Small molecules identified in omelet or scrambled egg with meat, cooked without fat

An egg dish combining chicken egg with meat and cooked without added fat was extracted with ethanol and analysed by reverse-phase LC-MS/MS in positive ion mode. Identifications rely on fragment-spectrum library matching and cover only a small number of well-characterised compounds.

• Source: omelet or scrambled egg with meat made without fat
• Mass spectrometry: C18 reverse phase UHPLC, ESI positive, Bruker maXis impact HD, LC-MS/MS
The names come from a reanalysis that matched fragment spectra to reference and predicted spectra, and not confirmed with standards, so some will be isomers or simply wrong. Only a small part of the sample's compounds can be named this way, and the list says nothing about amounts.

• Feruloyltyramine
• Glycerophosphocholine
• Lumichrome
• Phenylalanine
• Piperanine
• Piperine
• Pipernonaline
• Piperolein B
• Piperylin
• Riboflavin
• Tryptophan

Piperamides including piperine, piperanine, pipernonaline and piperolein B point to black pepper seasoning. Feruloyltyramine is a plant-derived amide and probably comes from a plant ingredient rather than the egg or meat.